## Cytoplasmic tRNA 2-thiolation protein 2 (CTU2), Arabidopsis thaliana [O65628]

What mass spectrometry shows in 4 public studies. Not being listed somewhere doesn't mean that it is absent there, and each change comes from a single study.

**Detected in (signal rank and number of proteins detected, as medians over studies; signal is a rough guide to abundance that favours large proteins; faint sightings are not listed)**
- root — rank 4000 of 6100 (2 studies, 3000 to 4900)

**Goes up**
- seeds of Arabidopsis thaliana accession Col-0; imbibed (48 h) vs freshly harvested seeds, polysomal fraction: 3.5x (n=3)
- seeds of Arabidopsis thaliana accession Cvi-0; imbibed (48 h) vs after-ripened seeds, monosomal fraction: 5.2x (n=3)

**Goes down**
- Arabidopsis thaliana Col-0 plants; carbon starvation vs control with carbon: 2.1x (n=4)
- Arabidopsis thaliana Col-0 plants; nitrogen starvation vs control with nitrogen: 1.8x (n=4)
- Arabidopsis thaliana plants; carbon starvation vs control with carbon, in atg5 knockout: 2.3x (n=4)
- Arabidopsis thaliana plants; carbon starvation vs control with carbon, in atg7 knockout: 2x (n=4)
- Arabidopsis thaliana plants; nitrogen starvation vs control with nitrogen, in atg8 nine-gene mutant: 2.7x (n=4)